# Leaf metabolites of field-grown Guinea grass after 30 days of +2 °C canopy warming compared with ambient temperature

Guinea grass (Panicum maximum) is a C4 forage grass. It was grown in irrigated field plots in Brazil during winter. Infrared ceramic heaters held the canopy of warmed plots 2 °C above that of ambient plots, with both kept at ambient CO2. Leaves were sampled after 30 days and profiled by GC-MS.

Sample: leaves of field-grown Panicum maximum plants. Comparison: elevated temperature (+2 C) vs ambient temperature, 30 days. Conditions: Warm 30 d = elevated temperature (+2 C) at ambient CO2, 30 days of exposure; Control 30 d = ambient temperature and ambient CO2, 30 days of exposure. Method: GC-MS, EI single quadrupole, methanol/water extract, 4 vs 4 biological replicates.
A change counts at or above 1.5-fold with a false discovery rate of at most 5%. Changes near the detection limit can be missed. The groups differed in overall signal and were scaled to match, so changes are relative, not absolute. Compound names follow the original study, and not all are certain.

Of 136 compounds tested, 1 was higher and 2 lower in “Warm 30 d” than in “Control 30 d”.

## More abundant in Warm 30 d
compound,fold change,replicates agreeing,q
5-Hydroxymethylfurfural,7.7-fold,4/4,0.04

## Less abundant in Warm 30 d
metabolite,fold change,replicates agreeing,q
Oxalic acid,6.2-fold,4/4,0.04
Phytol,4-fold,4/4,0.04

5-Hydroxymethylfurfural typically arises from hexose sugars during heating, so its rise may reflect handling rather than leaf metabolism. Phytol is the side chain released when chlorophyll is broken down, and it is lower under warming, as is oxalic acid.